LOC106607642 creatine kinase in Salmo salar [A0A1S3S7E9]

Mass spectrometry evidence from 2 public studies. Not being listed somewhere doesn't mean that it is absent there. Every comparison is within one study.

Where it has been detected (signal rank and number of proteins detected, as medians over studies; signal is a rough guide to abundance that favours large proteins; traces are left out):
- foodcrust; #100 of 190 (1 study)
- medulla oblongata; #760 of 9100 (1 study)
- optic tectum; #1000 of 9400 (1 study)
- cerebellum; #1300 of 9300 (1 study)
- telencephalon; #3100 of 9700 (1 study)